Cathepsin L1 (BV898_09382), Hypsibius exemplaris

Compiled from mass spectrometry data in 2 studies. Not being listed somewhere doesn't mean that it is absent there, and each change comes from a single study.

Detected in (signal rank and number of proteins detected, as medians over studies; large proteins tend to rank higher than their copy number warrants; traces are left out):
- whole organism: no. 790 of 2700 (1 study)
- whole body: no. 700 of 2000 (1 study)

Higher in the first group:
- whole adult Hypsibius exemplaris tardigrades | 500 Gy gamma irradiation with 18 h recovery vs untreated | 2.8x (n=3)